== LYPD5 (Ly6/PLAUR domain-containing protein 5) in Homo sapiens ==

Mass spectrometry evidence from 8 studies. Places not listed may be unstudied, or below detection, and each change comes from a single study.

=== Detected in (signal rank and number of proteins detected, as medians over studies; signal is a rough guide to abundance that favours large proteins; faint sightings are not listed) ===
- sweat	no. 580 of 920 (2 studies)
- epidermis of skin equivalent	no. 1900 of 3700 (1 study)
- organotypic epidermis	no. 2700 of 6700 (1 study)
- skin organoid epidermis	no. 2800 of 7100 (1 study)
- thoracic aorta	no. 4700 of 6800 (1 study)
- head and neck squamous cell carcinoma tumor	no. 6100 of 9200 (1 study)

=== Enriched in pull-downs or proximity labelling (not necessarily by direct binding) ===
- 3xFLAG-SidL-H571A pull-down vs 3xFLAG-GFP pull-down [anti-FLAG pull-downs from human HEK293T cells transfected with 3xFLAG-tagged constructs]: quantified only in SidL-H571A bait (n=3)